## RPL8 Ribosomal protein L8, Chlorocebus sabaeus [A0A0D9R787]

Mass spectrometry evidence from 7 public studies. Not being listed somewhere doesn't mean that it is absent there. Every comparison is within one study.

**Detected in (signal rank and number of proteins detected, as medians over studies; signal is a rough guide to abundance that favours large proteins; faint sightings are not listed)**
• COS-7 cells | rank 200 of 7900 (1 study)
• Vero E6 cells | rank 190 of 5100 (2 studies, 21 to 350)
• Vero E6 cells (Chlorocebus sabaeus with Severe acute respiratory syndrome coronavirus 2) | rank 210 of 2900 (6 studies, 28 to 370)